Title: Canis lupus HAPLN3, Hyaluronan and proteoglycan link protein 3

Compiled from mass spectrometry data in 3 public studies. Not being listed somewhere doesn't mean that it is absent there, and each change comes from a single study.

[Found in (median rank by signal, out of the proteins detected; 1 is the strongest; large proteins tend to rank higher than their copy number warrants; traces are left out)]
* mammary tumor: rank 500 of 2000 (1 study)

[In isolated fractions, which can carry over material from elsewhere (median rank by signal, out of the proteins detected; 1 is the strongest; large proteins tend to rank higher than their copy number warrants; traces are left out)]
* dog uterine stromal cells, extracellular vesicles: rank 29 of 2200 (1 study)

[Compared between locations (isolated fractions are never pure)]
* SEC fraction 3 vs SEC fraction 5 [pooled cerebrospinal fluid from dogs]: 5.3× higher (n=3)